Title: Equus caballus MINDY1 Ubiquitin carboxyl-terminal hydrolase

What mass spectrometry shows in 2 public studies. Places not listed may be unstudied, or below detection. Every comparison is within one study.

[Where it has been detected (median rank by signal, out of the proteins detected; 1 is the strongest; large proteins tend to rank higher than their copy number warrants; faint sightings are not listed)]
* superficial digital flexor tendon: no. 1800 of 4600 (1 study)
* common digital extensor tendon: no. 1900 of 3800 (1 study)
* deep digital flexor tendon: no. 1900 of 3900 (1 study)
* right ventricle: no. 3200 of 4600 (1 study)
* right atrium: no. 3300 of 4800 (1 study)